# Polar metabolites detected in gastrocnemius muscle of young male C57BL/6J mice (CE-TOFMS, positive mode)

Gastrocnemius muscle was taken from young adult male C57BL/6J mice, flash-frozen and extracted with methanol, chloroform and water. The water-soluble phase was analysed by capillary electrophoresis time-of-flight mass spectrometry in positive ion mode, which mainly captures amino acids, amines, nucleosides and related cations. The study serves as the young reference for an investigation of age-related muscle loss (sarcopenia).

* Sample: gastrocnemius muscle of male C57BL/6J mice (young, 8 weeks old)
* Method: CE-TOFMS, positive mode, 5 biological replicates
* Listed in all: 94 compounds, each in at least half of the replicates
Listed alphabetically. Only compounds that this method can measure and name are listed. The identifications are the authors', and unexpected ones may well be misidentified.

1-Aminocyclopropane-1-carboxylic acid or Homoserine lactone: detected in 4 of 5; 1-Methyladenosine; 1-Methylhistamine; 1-Methylhistidine or 3-Methylhistidine; 1-Methylnicotinamide; 2-Aminoisobutyric acid or 2-Aminobutyric acid; 4-Guanidinobutyric acid: detected in 3 of 5; 5'-Methylthioadenosine; 5-Hydroxylysine; Acetylcholine: detected in 4 of 5; Adenine; Adenosine; ADMA; Alanine; Arginine; Argininosuccinic acid; Asparagine; Aspartic acid; beta-Alanine; beta-Alanyl-lysine; Betaine; CAR 3:0;DC; CAR 4:0: detected in 4 of 5; Carboxymethyllysine; Carnitine; Carnosine; Choline; Citrulline.
Creatine; Creatinine; Cysteine-glutathione disulfide; Cytidine; Deoxycytidine; Ethanolamine; gamma-Butyrobetaine; Glutamic acid; Glutamine; Glutathione; Glutathione disulfide; Gly-Asp; Gly-Gly; Glycerol; Glycerophosphocholine; Glycine; Guanosine: detected in 4 of 5; Histamine; Histidine; Homocarnosine; Homocitrulline; Homoserine: detected in 4 of 5; Hydroxyproline; Hypotaurine; Hypoxanthine; Inosine; Isoleucine; Leucine.
Lysine; Methionine; Methionine sulfoxide; N5-Ethylglutamine; N6,N6,N6-Trimethyllysine; N6-Methyllysine; Nicotinamide; O-Acetylcarnitine; O-Acetylhomoserine or 2-Aminoadipic acid; Ornithine; Phenylalanine; Phosphorylcholine; Pipecolic acid; Proline; Putrescine; Pyridoxamine 5'-phosphate; S-Adenosylhomocysteine; S-Adenosylmethionine; S-Lactoylglutathione; S-Methylcysteine; Sarcosine; SDMA: detected in 4 of 5; Serine; Serotonin: detected in 3 of 5; Spermidine; Spermine; Stachydrine; Taurine.
Taurocyamine; Threonine; Trigonelline; Trimethylamine N-oxide; Tryptophan; Tyrosine; Urea; Uridine: detected in 4 of 5; Urocanic acid: detected in 4 of 5; Valine.

The list includes compounds typical of skeletal muscle, such as creatine, creatinine, carnosine, homocarnosine, carnitine and short-chain acylcarnitines. Trigonelline and stachydrine are plant-derived and most likely come from the chow diet. Some entries are isomers that the method cannot tell apart and are reported as alternatives.